# Proteome of mouse full-grown oocytes measured alongside blastocysts (1 to 375 of 3377)

Full-grown oocytes with an intact germinal vesicle were collected from the ovaries of gonadotropin-primed C57BL/6J females, stripped of the zona pellucida and analysed whole by label-free mass spectrometry. These samples were run in the same batch as in vitro-cultured blastocysts, so they can serve as the oocyte reference for that comparison.

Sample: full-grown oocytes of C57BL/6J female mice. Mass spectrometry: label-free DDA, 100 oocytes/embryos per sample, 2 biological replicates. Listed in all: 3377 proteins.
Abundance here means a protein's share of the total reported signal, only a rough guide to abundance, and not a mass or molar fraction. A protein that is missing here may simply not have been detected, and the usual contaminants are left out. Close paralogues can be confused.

Padi6 (Inactive protein-arginine deiminase type-6): 4.9%; Ldhb (L-lactate dehydrogenase B chain): 4%; Hsp90aa1 (Heat shock protein HSP 90-alpha): 2.4%; Nlrp14 (NACHT, LRR and PYD domains-containing protein 14): 2.2%; Actg1 (Actin, cytoplasmic 2): 2.2%; Nlrp5 (NACHT, LRR and PYD domains-containing protein 5): 2.1%; Uchl1 (Ubiquitin carboxyl-terminal hydrolase isozyme L1): 1.9%; Hspa8 (Heat shock cognate 71 kDa protein): 1.7%; Dnmt1 (DNA (cytosine-5)-methyltransferase 1): 1.7%; Tle6 (Transducin-like enhancer protein 6): 1.7%; Uhrf1 (E3 ubiquitin-protein ligase UHRF1): 1.6%; Khdc3 (KH domain-containing protein 3): 1.5%; Tubb4b (Tubulin beta-4B chain): 1.4%; Pdia3 (Protein disulfide-isomerase A3): 1.3%; Tuba1c (Tubulin alpha-1C chain): 1.3%; Hspa5 (Endoplasmic reticulum chaperone BiP): 1.2%; Hsp90b1 (Endoplasmin): 1.1%; Pkm (Pyruvate kinase PKM): 1.1%; Prdx1 (Peroxiredoxin-1): 1.1%; Pla2g4c (Cytosolic phospholipase A2 gamma): 0.98%; Eef1a1 (Elongation factor 1-alpha 1): 0.92%; Skp1 (S-phase kinase-associated protein 1): 0.89%; Ywhaz (14-3-3 protein zeta/delta): 0.78%; Gapdh (Glyceraldehyde-3-phosphate dehydrogenase): 0.69%; G6pdx (Glucose-6-phosphate 1-dehydrogenase X): 0.66%; Pebp1 (Phosphatidylethanolamine-binding protein 1): 0.63%; Cltc (Clathrin heavy chain 1): 0.58%.
Ybx2 (Y-box-binding protein 2): 0.55%; Nudt5 (ADP-sugar pyrophosphatase): 0.55%; Nlrp4f (NACHT, LRR and PYD domains-containing protein 4F): 0.54%; Rdx (Radixin): 0.54%; Aldh2 (Aldehyde dehydrogenase, mitochondrial): 0.52%; Prdx2 (Peroxiredoxin-2): 0.51%; Akr1b1 (Aldo-keto reductase family 1 member B1): 0.51%; Gyg1 (Glycogenin-1): 0.48%; Npm2 (Nucleoplasmin-2): 0.47%; Hspd1 (60 kDa heat shock protein, mitochondrial): 0.46%; Calr (Calreticulin): 0.45%; Mtmr14 (Phosphatidylinositol-3,5-bisphosphate 3-phosphatase MTMR14): 0.43%; Cryl1 (Lambda-crystallin homolog): 0.42%; Ckb (Creatine kinase B-type): 0.42%; Tubb2b (Tubulin beta-2B chain): 0.42%; Ooep (Oocyte-expressed protein homolog): 0.41%; Pecr (Peroxisomal trans-2-enoyl-CoA reductase): 0.38%; Aldh9a1 (4-trimethylaminobutyraldehyde dehydrogenase): 0.38%; Gdi2 (Rab GDP dissociation inhibitor beta): 0.37%; Astl (Astacin-like metalloendopeptidase): 0.35%; Ywhag (14-3-3 protein gamma): 0.34%; Vcp (Transitional endoplasmic reticulum ATPase): 0.33%; Aldh7a1 (Alpha-aminoadipic semialdehyde dehydrogenase): 0.33%; Aldoa (Fructose-bisphosphate aldolase A): 0.32%; Uba1 (Ubiquitin-like modifier-activating enzyme 1): 0.31%; Oas1c (Inactive 2'-5' oligoadenylate synthetase 1C): 0.3%; Rps27a (Ubiquitin-ribosomal protein eS31 fusion protein): 0.3%.
Cfl1 (Cofilin-1): 0.3%; Myh9 (Myosin-9): 0.3%; Gdpd1 (Lysophospholipase D GDPD1): 0.29%; Zbed3 (Zinc finger BED domain-containing protein 3): 0.29%; Sod1 (Superoxide dismutase [Cu-Zn]): 0.29%; Ddb1 (DNA damage-binding protein 1): 0.29%; Hsph1 (Heat shock protein 105 kDa): 0.28%; Pdcd6ip (Programmed cell death 6-interacting protein): 0.28%; Atp5f1b (ATP synthase F(1) complex catalytic subunit beta, mitochondrial): 0.27%; Ywhae (14-3-3 protein epsilon): 0.26%; Mvp (Major vault protein): 0.26%; Lcp1 (Plastin-2): 0.25%; Ywhaq (14-3-3 protein theta): 0.25%; Eef2 (Elongation factor 2): 0.25%; P4hb (Protein disulfide-isomerase): 0.25%; Flnb (Filamin-B): 0.25%; Bpgm (Bisphosphoglycerate mutase): 0.24%; Nlrp9b (NACHT, LRR and PYD domains-containing protein 9B): 0.24%; Aass (Alpha-aminoadipic semialdehyde synthase, mitochondrial): 0.24%; Spin1 (Spindlin-1): 0.23%; Adss2 (Adenylosuccinate synthetase isozyme 2): 0.23%; Anxa7 (Annexin A7): 0.23%; Lsm14b (Protein LSM14 homolog B): 0.21%; Stip1 (Stress-induced-phosphoprotein 1): 0.21%; Kpnb1 (Importin subunit beta-1): 0.2%; Hspa4 (Heat shock 70 kDa protein 4): 0.2%; Cul1 (Cullin-1): 0.2%.
Ecpas (Proteasome adapter and scaffold protein ECM29): 0.2%; Nudc (Nuclear migration protein nudC): 0.2%; Hyou1 (Hypoxia up-regulated protein 1): 0.2%; Plaa (Phospholipase A-2-activating protein): 0.19%; Actn4 (Alpha-actinin-4): 0.18%; Nsf (Vesicle-fusing ATPase): 0.18%; Mdh2 (Malate dehydrogenase, mitochondrial): 0.18%; Gstm5 (Glutathione S-transferase Mu 5): 0.18%; Ppia (Peptidyl-prolyl cis-trans isomerase A): 0.18%; Hsp90ab1 (Heat shock protein HSP 90-beta): 0.18%; Eno1 (Alpha-enolase): 0.18%; Pfn1 (Profilin-1): 0.18%; Cand1 (Cullin-associated NEDD8-dissociated protein 1): 0.17%; Pdia4 (Protein disulfide-isomerase A4): 0.17%; Ddx6 (Probable ATP-dependent RNA helicase DDX6): 0.17%; Atp5f1a (ATP synthase F(1) complex subunit alpha, mitochondrial): 0.17%; Anxa6 (Annexin A6): 0.17%; Pdia6 (Protein disulfide-isomerase A6): 0.16%; Actc1/Actg2/Acta2/… (Actin, alpha cardiac muscle 1): 0.16%; Sugt1 (Protein SGT1 homolog): 0.16%; Gpi (Glucose-6-phosphate isomerase): 0.16%; Paox (Peroxisomal N(1)-acetyl-spermine/spermidine oxidase): 0.16%; St13 (Hsc70-interacting protein): 0.16%; Igf2bp2 (Insulin-like growth factor 2 mRNA-binding protein 2): 0.16%; Ogdh (2-oxoglutarate dehydrogenase complex component E1): 0.15%; Cct2 (T-complex protein 1 subunit beta): 0.15%; Akr1a1 (Aldo-keto reductase family 1 member A1): 0.15%.
Akap12 (A-kinase anchor protein 12): 0.15%; Ube2d3 (Ubiquitin-conjugating enzyme E2 D3): 0.15%; Ddx19a (ATP-dependent RNA helicase DDX19A): 0.15%; Dync1h1 (Cytoplasmic dynein 1 heavy chain 1): 0.15%; Rnf114 (E3 ubiquitin-protein ligase RNF114): 0.14%; Cct5 (T-complex protein 1 subunit epsilon): 0.14%; Mif (Macrophage migration inhibitory factor): 0.14%; Cct3 (T-complex protein 1 subunit gamma): 0.14%; Fabp5 (Fatty acid-binding protein 5): 0.14%; Rufy1 (RUN and FYVE domain-containing protein 1): 0.14%; Uba6 (Ubiquitin-like modifier-activating enzyme 6): 0.14%; Apeh (Acylamino-acid-releasing enzyme): 0.13%; Gda (Guanine deaminase): 0.13%; Canx (Calnexin): 0.13%; Eif4a1 (Eukaryotic initiation factor 4A-I): 0.13%; Tacc3 (Transforming acidic coiled-coil-containing protein 3): 0.13%; Acat1 (Acetyl-CoA acetyltransferase, mitochondrial): 0.13%; Wdr1 (WD repeat-containing protein 1): 0.13%; Nap1l4 (Nucleosome assembly protein 1-like 4): 0.12%; Ldhc (L-lactate dehydrogenase C chain): 0.12%; Eif4enif1 (Eukaryotic translation initiation factor 4E transporter): 0.12%; Gstp1 (Glutathione S-transferase P 1): 0.12%; Hspa9 (Stress-70 protein, mitochondrial): 0.12%; Ap1b1 (AP-1 complex subunit beta-1): 0.11%; Oas1d (Inactive 2'-5'-oligoadenylate synthase 1D): 0.11%; Pcbp1 (Poly(rC)-binding protein 1): 0.11%; Immt (MICOS complex subunit Mic60): 0.11%.
Ipo5 (Importin-5): 0.11%; Rab14 (Ras-related protein Rab-14): 0.11%; Pgs1 (CDP-diacylglycerol--glycerol-3-phosphate 3-phosphatidyltransferase, mitochondrial): 0.11%; Marchf5 (E3 ubiquitin-protein ligase MARCHF5): 0.11%; Cct8 (T-complex protein 1 subunit theta): 0.11%; Dynll2 (Dynein light chain 2, cytoplasmic): 0.1%; Dppa5a/Dppa5b (Developmental pluripotency-associated protein 5A): 0.1%; Pls1 (Plastin-1): 0.1%; Gmds (GDP-mannose 4,6 dehydratase): 0.1%; Cops4 (COP9 signalosome complex subunit 4): 0.1%; Carhsp1 (Calcium-regulated heat stable protein 1): 0.1%; Pgk1 (Phosphoglycerate kinase 1): 0.1%; Vapa (Vesicle-associated membrane protein-associated protein A): 0.1%; Cpeb1 (Cytoplasmic polyadenylation element-binding protein 1): 0.098%; Otub1 (Ubiquitin thioesterase OTUB1): 0.097%; Dnaja2 (DnaJ homolog subfamily A member 2): 0.097%; Tcp1 (T-complex protein 1 subunit alpha): 0.097%; Rab1a (Ras-related protein Rab-1A): 0.095%; Tkt (Transketolase): 0.094%; Thop1 (Thimet oligopeptidase): 0.094%; Dld (Dihydrolipoyl dehydrogenase, mitochondrial): 0.093%; Tmsb10 (Thymosin beta-10): 0.093%; Zar1 (Zygote arrest protein 1): 0.093%; Hspe1 (10 kDa heat shock protein, mitochondrial): 0.091%; Usp9x (Ubiquitin carboxyl-terminal hydrolase 9X): 0.091%; Lonp1 (Lon protease homolog, mitochondrial): 0.091%; Arg2 (Arginase-2, mitochondrial): 0.091%.
Eif5a (Eukaryotic translation initiation factor 5A-1): 0.091%; Dnm1l (Dynamin-1-like protein): 0.091%; Acox3 (Peroxisomal acyl-coenzyme A oxidase 3): 0.09%; Prdx5 (Peroxiredoxin-5, mitochondrial): 0.09%; Tpi1 (Triosephosphate isomerase): 0.09%; Slc25a5 (ADP/ATP translocase 2): 0.089%; Tpt1 (Translationally-controlled tumor protein): 0.088%; Cct6a (T-complex protein 1 subunit zeta): 0.088%; Arhgdia (Rho GDP-dissociation inhibitor 1): 0.088%; Rab11b (Ras-related protein Rab-11B): 0.087%; Txnrd1 (Thioredoxin reductase 1, cytoplasmic): 0.087%; Cct4 (T-complex protein 1 subunit delta): 0.087%; Ubr4 (E3 ubiquitin-protein ligase UBR4): 0.087%; Eea1 (Early endosome antigen 1): 0.086%; Cfl2 (Cofilin-2): 0.085%; Nasp (Nuclear autoantigenic sperm protein): 0.085%; Eprs1 (Bifunctional glutamate/proline--tRNA ligase): 0.084%; Ada (Adenosine deaminase): 0.084%; Tpd52 (Tumor protein D52): 0.084%; Miox (Inositol oxygenase): 0.084%; Ahsa1 (Activator of 90 kDa heat shock protein ATPase homolog 1): 0.082%; Arf5 (ADP-ribosylation factor 5): 0.082%; Isyna1 (Inositol-3-phosphate synthase 1): 0.08%; Cct7 (T-complex protein 1 subunit eta): 0.08%; Ran (GTP-binding nuclear protein Ran): 0.08%; Park7 (Parkinson disease protein 7 homolog): 0.079%; Mecr (Enoyl-[acyl-carrier-protein] reductase, mitochondrial): 0.079%.
Eef1d (Elongation factor 1-delta): 0.079%; Psmd5 (26S proteasome non-ATPase regulatory subunit 5): 0.078%; G3bp2 (Ras GTPase-activating protein-binding protein 2): 0.077%; Rbpms2 (RNA-binding protein with multiple splicing 2): 0.077%; Tuba1a (Tubulin alpha-1A chain): 0.075%; Dstn (Destrin): 0.074%; Nlrp4a (NACHT, LRR and PYD domains-containing protein 4A): 0.073%; Gdf9 (Growth/differentiation factor 9): 0.073%; Myh11 (Myosin-11): 0.073%; Fh (Fumarate hydratase, mitochondrial): 0.072%; Map4 (Microtubule-associated protein 4): 0.072%; Ppp2r1a (Serine/threonine-protein phosphatase 2A 65 kDa regulatory subunit A alpha isoform): 0.071%; Tubb5 (Tubulin beta-5 chain): 0.07%; Fbxw15 (F-box/WD repeat-containing protein 15): 0.07%; Cops3 (COP9 signalosome complex subunit 3): 0.07%; Txndc5 (Thioredoxin domain-containing protein 5): 0.069%; Cyb5r3 (NADH-cytochrome b5 reductase 3): 0.069%; Eloc (Elongin-C): 0.069%; Myo5b (Unconventional myosin-Vb): 0.069%; Upp1 (Uridine phosphorylase 1): 0.069%; Ube2k (Ubiquitin-conjugating enzyme E2 K): 0.068%; Myo1b (Unconventional myosin-Ib): 0.068%; Pitrm1 (Presequence protease, mitochondrial): 0.067%; Dnaja4 (DnaJ homolog subfamily A member 4): 0.067%; Creld2 (Protein disulfide isomerase Creld2): 0.067%; Atp2a2 (Sarcoplasmic/endoplasmic reticulum calcium ATPase 2): 0.067%; Tubb6 (Tubulin beta-6 chain): 0.066%.
Cops5 (COP9 signalosome complex subunit 5): 0.066%; Akr7a2 (Aflatoxin B1 aldehyde reductase member 2): 0.065%; Psmd2 (26S proteasome non-ATPase regulatory subunit 2): 0.065%; Cops2 (COP9 signalosome complex subunit 2): 0.065%; Myl6 (Myosin light polypeptide 6): 0.065%; Tomm34 (Mitochondrial import receptor subunit TOM34): 0.065%; Adk (Adenosine kinase): 0.064%; Vdac3 (Non-selective voltage-gated ion channel VDAC3): 0.064%; Aifm1 (Apoptosis-inducing factor 1, mitochondrial): 0.064%; Flna (Filamin-A): 0.063%; Hsd17b4 (Peroxisomal multifunctional enzyme type 2): 0.063%; Nlrp4b (NACHT, LRR and PYD domains-containing protein 4B): 0.063%; Dcaf8 (DDB1- and CUL4-associated factor 8): 0.062%; Adprh (ADP-ribosylhydrolase ARH1): 0.062%; Rad23b (UV excision repair protein RAD23 homolog B): 0.061%; Actr3 (Actin-related protein 3): 0.061%; Rack1 (Small ribosomal subunit protein RACK1): 0.061%; Afdn (Afadin): 0.06%; Cox4i1 (Cytochrome c oxidase subunit 4 isoform 1, mitochondrial): 0.06%; Edc4 (Enhancer of mRNA-decapping protein 4): 0.06%; Tubb2a (Tubulin beta-2A chain): 0.06%; Ak4 (Adenylate kinase 4, mitochondrial): 0.059%; Pdcd5 (Programmed cell death protein 5): 0.059%; Fahd2a (Oxaloacetate tautomerase Fahd2a, mitochondrial): 0.059%; Atp6v1a (V-type proton ATPase catalytic subunit A): 0.058%; Ganab (Neutral alpha-glucosidase AB): 0.058%; Eef1g (Elongation factor 1-gamma): 0.058%.
Pcbp2 (Poly(rC)-binding protein 2): 0.057%; Kpna2 (Importin subunit alpha-1): 0.057%; Copa (Coatomer subunit alpha): 0.057%; Dlst (Dihydrolipoyllysine-residue succinyltransferase component of 2-oxoglutarate dehydrogenase complex, mitochondrial): 0.056%; Ptges3 (Prostaglandin E synthase 3): 0.056%; Idh3a (Isocitrate dehydrogenase [NAD] subunit alpha, mitochondrial): 0.056%; Ywhab (14-3-3 protein beta/alpha): 0.056%; Zp2 (Zona pellucida sperm-binding protein 2): 0.056%; Atp1a1 (Sodium/potassium-transporting ATPase subunit alpha-1): 0.055%; Daglb (Diacylglycerol lipase-beta): 0.055%; Glrx (Glutaredoxin-1): 0.054%; Rpn1 (Dolichyl-diphosphooligosaccharide--protein glycosyltransferase subunit 1): 0.054%; Ybx3 (Y-box-binding protein 3): 0.054%; Rars1 (Arginine--tRNA ligase, cytoplasmic): 0.054%; Vps35 (Vacuolar protein sorting-associated protein 35): 0.054%; Prune1 (Exopolyphosphatase PRUNE1): 0.053%; Iqgap1 (Ras GTPase-activating-like protein IQGAP1): 0.053%; Rplp2 (Large ribosomal subunit protein P2): 0.053%; Calm3/Calm2/Calm1/… (Calmodulin-3): 0.053%; Arl8b (ADP-ribosylation factor-like protein 8B): 0.053%; Cul4b (Cullin-4B): 0.053%; Copb1 (Coatomer subunit beta): 0.053%; Rab7a (Ras-related protein Rab-7a): 0.052%; Atp6v1b2 (V-type proton ATPase subunit B, brain isoform): 0.052%; Ak2 (Adenylate kinase 2, mitochondrial): 0.052%; Mdh1 (Malate dehydrogenase, cytoplasmic): 0.052%; Cops6 (COP9 signalosome complex subunit 6): 0.051%.
Psma5 (Proteasome subunit alpha type-5): 0.051%; Rpsa (Small ribosomal subunit protein uS2): 0.051%; Fbp1 (Fructose-1,6-bisphosphatase 1): 0.05%; Rhpn2 (Rhophilin-2): 0.05%; Dlat (Dihydrolipoyllysine-residue acetyltransferase component of pyruvate dehydrogenase complex, mitochondrial): 0.05%; Actbl2 (Beta-actin-like protein 2): 0.05%; Dnaja1 (DnaJ homolog subfamily A member 1): 0.049%; Hadha (Trifunctional enzyme subunit alpha, mitochondrial): 0.048%; Mthfd1 (C-1-tetrahydrofolate synthase, cytoplasmic): 0.048%; Usp5 (Ubiquitin carboxyl-terminal hydrolase 5): 0.048%; Fam151a (Protein FAM151A): 0.047%; Rpn2 (Dolichyl-diphosphooligosaccharide--protein glycosyltransferase subunit 2): 0.047%; Igf2bp3 (Insulin-like growth factor 2 mRNA-binding protein 3): 0.047%; Nexn (Nexilin): 0.047%; Gps1 (COP9 signalosome complex subunit 1): 0.047%; Phb1 (Prohibitin 1): 0.047%; Psmf1 (Proteasome inhibitor PI31 subunit): 0.046%; Qars1 (Glutamine--tRNA ligase): 0.046%; Eif2s3x (Eukaryotic translation initiation factor 2 subunit 3, X-linked): 0.045%; Galm (Galactose mutarotase): 0.045%; Eif4g1 (Eukaryotic translation initiation factor 4 gamma 1): 0.045%; Ipo8 (Importin-8): 0.044%; Rpl4 (Large ribosomal subunit protein uL4): 0.044%; Dnajc7 (DnaJ homolog subfamily C member 7): 0.044%; Ktn1 (Kinectin): 0.044%; Usp15 (Ubiquitin carboxyl-terminal hydrolase 15): 0.044%; Pdzk1 (Na(+)/H(+) exchange regulatory cofactor NHE-RF3): 0.044%.
Rplp0 (Large ribosomal subunit protein uL10): 0.044%; Copb2 (Coatomer subunit beta'): 0.044%; Rab3gap1 (Rab3 GTPase-activating protein catalytic subunit): 0.044%; Rab3gap2 (Rab3 GTPase-activating protein non-catalytic subunit): 0.044%; Nlrp9a (NACHT, LRR and PYD domains-containing protein 9A): 0.044%; Akap1 (A-kinase anchor protein 1, mitochondrial): 0.044%; Ppa1 (Inorganic pyrophosphatase): 0.044%; Ahcy (Adenosylhomocysteinase): 0.044%; Gnpda2 (Glucosamine-6-phosphate deaminase 2): 0.044%; Gmps (GMP synthase [glutamine-hydrolyzing]): 0.044%; Copg1 (Coatomer subunit gamma-1): 0.043%; Fkbp4 (Peptidyl-prolyl cis-trans isomerase FKBP4): 0.043%; Ddx3x/D1Pas1 (ATP-dependent RNA helicase DDX3X): 0.043%; Slc25a31 (ADP/ATP translocase 4): 0.043%; Cs (Citrate synthase, mitochondrial): 0.043%; Get3 (ATPase GET3): 0.043%; Pabpc1 (Polyadenylate-binding protein 1): 0.043%; Nipsnap2 (Protein NipSnap homolog 2): 0.042%; Ddx1 (ATP-dependent RNA helicase DDX1): 0.042%; Uchl3/Uchl4 (Ubiquitin carboxyl-terminal hydrolase isozyme L3): 0.042%; Elob (Elongin-B): 0.042%; Nsfl1c (NSFL1 cofactor p47): 0.042%; Uqcrc1 (Cytochrome b-c1 complex subunit 1, mitochondrial): 0.041%; Nutf2 (Nuclear transport factor 2): 0.041%; Cops7a (COP9 signalosome complex subunit 7a): 0.041%; Lamp1 (Lysosome-associated membrane glycoprotein 1): 0.041%; Hdlbp (Vigilin): 0.041%.
Upf1 (Regulator of nonsense transcripts 1): 0.041%; Cse1l (Exportin-2): 0.041%; Huwe1 (E3 ubiquitin-protein ligase HUWE1): 0.04%; Pafah1b1 (Platelet-activating factor acetylhydrolase IB subunit beta): 0.04%; Rpe (Ribulose-phosphate 3-epimerase): 0.04%; Qdpr (Dihydropteridine reductase): 0.039%; Myo10 (Unconventional myosin-X): 0.039%; Naca (Nascent polypeptide-associated complex subunit alpha): 0.039%; Tuba1b (Tubulin alpha-1B chain): 0.039%; Mtco2 (Cytochrome c oxidase subunit 2): 0.038%; Pacsin2 (Protein kinase C and casein kinase substrate in neurons protein 2): 0.038%; Tuba4a (Tubulin alpha-4A chain): 0.038%; Macf1 (Microtubule-actin cross-linking factor 1, isoforms 1/2/3/4): 0.038%; Ipo9 (Importin-9): 0.038%; Uso1 (General vesicular transport factor p115): 0.038%; Mgst3 (Glutathione S-transferase 3, mitochondrial): 0.038%; Jpt1 (Jupiter microtubule associated homolog 1): 0.038%; Aspscr1 (Tether containing UBX domain for GLUT4): 0.038%; Cpt2 (Carnitine O-palmitoyltransferase 2, mitochondrial): 0.038%; Ncl (Nucleolin): 0.038%; Prkcsh (Glucosidase 2 subunit beta): 0.038%; Kbtbd8 (Kelch repeat and BTB domain-containing protein 8): 0.037%; Eif4e1b (Eukaryotic translation initiation factor 4E type 1B): 0.037%; Rps2 (Small ribosomal subunit protein uS5): 0.037%; Vdac2 (Non-selective voltage-gated ion channel VDAC2): 0.037%; Clic4 (Chloride intracellular channel protein 4): 0.037%; Ptbp2 (Polypyrimidine tract-binding protein 2): 0.036%.
Vat1 (Synaptic vesicle membrane protein VAT-1 homolog): 0.036%; Ggct (Gamma-glutamylcyclotransferase): 0.036%; Gars1 (Glycine--tRNA ligase): 0.036%; Pcna (Proliferating cell nuclear antigen): 0.036%; Prdx4 (Peroxiredoxin-4): 0.036%; Capza1 (F-actin-capping protein subunit alpha-1): 0.036%; Ube2g1 (Ubiquitin-conjugating enzyme E2 G1): 0.036%; Tacc2 (Transforming acidic coiled-coil-containing protein 2): 0.036%; Hnrnpa3 (Heterogeneous nuclear ribonucleoprotein A3): 0.036%; Tsc22d1 (TSC22 domain family protein 1): 0.036%; Atox1 (Copper transport protein ATOX1): 0.036%; Arf1/Arf3 (ADP-ribosylation factor 1): 0.036%; Tuba3a (Tubulin alpha-3 chain): 0.036%; Jpt2 (Jupiter microtubule associated homolog 2): 0.036%; Cap1 (Adenylyl cyclase-associated protein 1): 0.035%; Rab1b (Ras-related protein Rab-1B): 0.035%; Psmd1 (26S proteasome non-ATPase regulatory subunit 1): 0.035%; Glmn (Glomulin): 0.035%; Lrrc47 (Leucine-rich repeat-containing protein 47): 0.035%; Cops8 (COP9 signalosome complex subunit 8): 0.035%; Psap (Prosaposin): 0.035%; Atl3 (Atlastin-3): 0.034%; Tufm (Elongation factor Tu, mitochondrial): 0.034%; Gstt2 (Glutathione S-transferase theta-2): 0.034%.

Oocyte-specific proteins rank high, including the subcortical maternal complex members PADI6, NLRP5, TLE6, KHDC3 and OOEP, the mRNA-storage protein YBX2, and ovastacin (ASTL), the cortical-granule protease that cleaves the zona pellucida after fertilization to block polyspermy. DNMT1 and UHRF1 are also among the most abundant proteins.